Os02g0717300 protein (Os02g0717300), Oryza sativa

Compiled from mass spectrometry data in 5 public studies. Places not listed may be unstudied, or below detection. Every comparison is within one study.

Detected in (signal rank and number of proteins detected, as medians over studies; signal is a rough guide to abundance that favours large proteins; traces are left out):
leaf  rank 1200 of 7800 (3 studies, 810 to 3600)
seed  rank 1300 of 6000 (1 study)
seedling  rank 1900 of 4200 (1 study)
shoot (Oryza sativa with Rhizoctonia solani)  rank 2300 of 4300 (1 study)
shoot  rank 2500 of 4300 (1 study)